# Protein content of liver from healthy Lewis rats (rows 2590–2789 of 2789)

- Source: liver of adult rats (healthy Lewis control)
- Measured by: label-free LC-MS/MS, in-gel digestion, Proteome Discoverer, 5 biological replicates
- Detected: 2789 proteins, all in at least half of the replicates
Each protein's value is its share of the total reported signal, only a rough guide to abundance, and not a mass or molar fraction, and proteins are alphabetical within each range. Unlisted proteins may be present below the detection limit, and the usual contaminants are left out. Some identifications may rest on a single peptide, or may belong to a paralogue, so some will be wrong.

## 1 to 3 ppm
AAA56909.1 (Tenascin, partial); AAH89817.1 (FTH1 protein, partial); AAI61939.1 (HDAC2 protein, partial); Abcb1; Abcd1; Abhd1; ABK60212.1 (Phospholipase C delta 1 long form); ACI32118.1 (Glutathione S-transferase Mu 1); Ank3; Atl1; Brox; Bsn; Capn1; Ccdc22; Ciapin1; Cnrip1; Cplx1; Cryab; Cyp2b1; Cyp2d10; Dcaf8; Dcps; EDL77350.1 (Nudix (Nucleoside diphosphate linked moiety X)-type motif 16 (Predicted), isoform CRA_a); EDL79005.1 (dipeptidylpeptidase 4, isoform CRA_a); EDL80287.1 (Phospholipase C, beta 1); EDL80535.1 (rCG30778, isoform CRA_b, partial); EDL83089.1.
EDL83678.1 (Similar to fibronectin type 3 and SPRY domain-containing protein, isoform CRA_a); EDL88964.1; EDL89141.1 (guanine nucleotide binding protein, alpha 11); EDL90910.1 (rCG35675, isoform CRA_b); EDL93244.1 (rCG45495, isoform CRA_a); EDL95521.1 (cullin 5); EDL95911.1 (rCG36369, isoform CRA_b); EDL97034.1 (similar to RIKEN cDNA 2600005C20 (predicted), isoform CRA_b); EDL97710.1 (v-raf murine sarcoma 3611 viral oncogene homolog, isoform CRA_a); EDL98692.1 (galactose-1-phosphate uridyl transferase, isoform CRA_b); EDM00031.1 (Wolfram syndrome 1 homolog (human)); EDM03286.1 (rCG62332, isoform CRA_a); EDM08336.1; EDM08408.1 (threonyl-tRNA synthetase-like 2, isoform CRA_a); EDM09397.1 (rCG46573, isoform CRA_a); EDM09729.1 (cytochrome b5 reductase 1); EDM11888.1 (similar to RIKEN cDNA 1810014F10 gene (predicted), isoform CRA_b); EDM12031.1 (EPS8-like 2 (predicted), isoform CRA_c); EDM16047.1 (nicotinate phosphoribosyltransferase domain containing 1, isoform CRA_c); EDM17161.1 (rCG40648, isoform CRA_a); EDM18573.1 (malic enzyme 3, NADP(+)-dependent, mitochondrial (predicted), isoform CRA_a); Eloa; G6pc3; Gap43; Gmps; Gna13; Gstm4.
Hapln1; Ido2; Impdh2; Kif2a; Lpp; Mdh1; Msmo1; Mtus1; Nap1l4; Ndrg3; Ndrg4; Nenf; Nmral1; NP_001009602.1 (Actin-related protein 10); NP_001012202.2 (Serine/threonine-protein phosphatase 2A regulatory subunit B'' subunit alpha); NP_001013264.1 (Rho guanine nucleotide exchange factor 12); NP_001032734.1 (Ras-related protein Rab-2B); NP_001035266.2 (Protein MON2 homolog); NP_001094054.1 (GPI ethanolamine phosphate transferase 1); NP_001094180.1 (Alpha-1,3/1,6-mannosyltransferase ALG2); NP_001094189.1 (AP-3 complex subunit delta-1); NP_001099432.3 (proteoglycan 4 precursor); NP_001099549.2 (manganese-transporting ATPase 13A1); NP_001099848.1 (1-acyl-sn-glycerol-3-phosphate acyltransferase gamma); NP_001100083.2 (protein phosphatase 4, regulatory subunit 2); NP_001100111.1 (Ras-related GTP-binding protein D); NP_001100650.1 (Importin-9).
NP_001102102.1 (ribose-5-phosphate isomerase); NP_001102833.1 (Ras-related protein Rab-17); NP_001128330.1 (Synemin); NP_001129138.1 (Leucine-rich repeat-containing protein 47); NP_001166907.1 (Upf0553 protein c9orf64 homolog); NP_001258525.1 (MMS19 nucleotide excision repair protein homolog); NP_036888.2 (cation-independent mannose-6-phosphate receptor precursor); NP_037237.2 (Cytochrome P450 3A1); NP_445818.1 (Ras-related protein Rab-6A); NP_445916.1 (spermidine synthase); NP_446418.1 (laminin subunit gamma-1 precursor); NP_742014.2 (protein YIF1A); NP_954520.2 (V-type proton ATPase 116 kDa subunit a); Nup62; Pafah1b3; Pex13; Ppfia3; Ppm1e; Ppme1; Ppp1r12a; Ppp2r2d; Prkcg; Ptgs1; Rab21; Rock1; Rpl36; S1pr5.
Sae1; Sec16b; Slc1a3; Slc25a42; Slc2a1; Srek1; Tars2; Th; Tm9sf2; Tmem186; Trim2; Vps50; XP_001068792.3 (chromatin target of PRMT1 protein isoform X1); XP_002727031.1 (endonuclease domain-containing 1 protein); XP_003751688.1 (heterogeneous nuclear ribonucleoprotein A0 isoform X1); XP_003754591.1 (PERQ amino acid-rich with GYF domain-containing protein 2 isoform X2); XP_006220785.1 (zinc finger ZZ-type and EF-hand domain-containing protein 1 isoform X1); XP_006220934.1 (testis-expressed sequence 2 protein isoform X1); XP_006222181.1 (serine/threonine-protein phosphatase 6 regulatory ankyrin repeat subunit A isoform X3); XP_006223589.1 (WD repeat-containing protein 11 isoform X1); XP_006226476.2 (protein PML, partial); XP_006226740.1 (ran-binding protein 3 isoform X1); XP_006227918.1 (1-acyl-sn-glycerol-3-phosphate acyltransferase delta isoform X1); XP_006228337.1 (serine/threonine-protein phosphatase 6 regulatory subunit 1 isoform X2); XP_006229677.1 (N-acylglucosamine 2-epimerase isoform X1); XP_006229796.1 (beta-arrestin-1 isoform X1); XP_006230184.2 (UPF0505 protein C16orf62 homolog isoform X1).
XP_006230548.1 (type I inositol 1,4,5-trisphosphate 5-phosphatase isoform X1); XP_006230961.1 (ADP-ribosylation factor-like protein 2 isoform X1); XP_006231475.1 (transmembrane 9 superfamily member 3 isoform X1); XP_006231558.1 (golgi-specific brefeldin A-resistance guanine nucleotide exchange factor 1 isoform X1); XP_006235767.1 (ras-related protein Rab-22A isoform X2); XP_006236558.1 (MAGUK p55 subfamily member 6 isoform X1); XP_006236664.1 (hematopoietic prostaglandin D synthase isoform X1); XP_006238058.1 (CMP-sialic acid transporter isoform X1); XP_006238183.1 (PHD finger protein 24 isoform X1); XP_006238561.1 (nardilysin isoform X1); XP_006238860.1 (polyadenylate-binding protein 4 isoform X1); XP_006243063.1 (oligoribonuclease, mitochondrial isoform X1); XP_006246746.1 (disks large homolog 4 isoform X2); XP_006249178.1 (transferrin receptor protein 2 isoform X1); XP_006251987.1 (GMP reductase 2 isoform X1); XP_006252864.1 (epidermal growth factor receptor substrate 15-like 1 isoform X1); XP_006254651.1 (pre-mRNA 3' end processing protein WDR33 isoform X1); XP_006256437.1 (GRIP and coiled-coil domain-containing protein 2 isoform X1); XP_006257416.1 (LIM domain and actin-binding protein 1 isoform X1); XP_008756124.2 (integrin alpha-9); XP_008761152.2 (LOW QUALITY PROTEIN: contactin-associated protein-like 2 isoform X1); XP_008765393.1 (40S ribosomal protein S27-like); XP_008766055.1 (TOM1-like protein 2 isoform X1); XP_008768097.1 (acyl-CoA:lysophosphatidylglycerol acyltransferase 1 isoform X1); XP_008770082.1 (phosphoribosyltransferase domain-containing protein 1 isoform X1); XP_008770126.2 (sickle tail protein homolog isoform X6); XP_008770789.1 (zinc finger homeobox protein 3 isoform X1).
XP_008774609.1 (N-acetylmuramoyl-L-alanine amidase isoform X2); XP_017444794.1 (ATPase family AAA domain-containing protein 1 isoform X1); XP_017447821.1 (integrin alpha-V isoform X1); XP_017448783.1 (eukaryotic translation initiation factor 4 gamma 3 isoform X1); XP_017449230.1 (major urinary protein 5 isoform X1); XP_017450035.1 (LOW QUALITY PROTEIN: inverted formin-2 isoform X1); XP_017452778.1 (rap1 GTPase-activating protein 2 isoform X1); XP_017453731.1 (acetyl-CoA carboxylase 2 isoform X1); XP_017454264.1 (ATP-sensitive inward rectifier potassium channel 10 isoform X2); XP_017455238.1 (LIM domain only protein 7 isoform X1); XP_017456473.1 (FUN14 domain-containing protein 2 isoform X2); XP_017456800.1 (lysosomal alpha-mannosidase isoform X1); XP_017457580.1 (serine/threonine-protein kinase 26 isoform X1); XP_017458038.1 (cytoskeleton-associated protein 5 isoform X1); XP_017458716.1 (cTAGE family member 5 isoform X1); XP_017459997.1 (uncharacterized protein KIAA1671 homolog isoform X1); XP_221132.5 ((E3-independent) E2 ubiquitin-conjugating enzyme isoform X1); XP_225912.2 (chondroitin sulfate synthase 3).

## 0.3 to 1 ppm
Cplx2; Dcx; EDM14605.1 (Casein kinase 1, alpha 1, isoform CRA_a); NP_001099879.1 (Beta-actin-like protein 2); NP_001100138.1 (UDP-glucuronic acid/UDP-N-acetylgalactosamine transporter); NP_001102268.2 (Ras-associated and pleckstrin homology domains-containing protein 1); NP_001164034.1 (semaphorin-4D precursor); NP_001258081.1 (Progestin and adipoQ receptor family member 9); Tssc4; XP_006231245.1 (structural maintenance of chromosomes protein 5 isoform X1); XP_006234629.1 (peroxisomal biogenesis factor 16 isoform X1); XP_006243553.1 (clathrin coat assembly protein AP180 isoform X1); XP_008759895.1 (spectrin alpha chain, non-erythrocytic 1 isoform X1); XP_017447915.1 (trans-Golgi network integral membrane protein TGN38 isoform X1).

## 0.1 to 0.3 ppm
Iqub; NP_001102662.1 (Glutathione S-transferase Mu 6); Syn3.

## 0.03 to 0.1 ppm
NP_001100752.1 (cis-aconitate decarboxylase); NP_001178585.1 (peptidyl-tRNA hydrolase ICT1, mitochondrial precursor).

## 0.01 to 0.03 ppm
NP_001258298.1 (Nck-associated protein 5-like).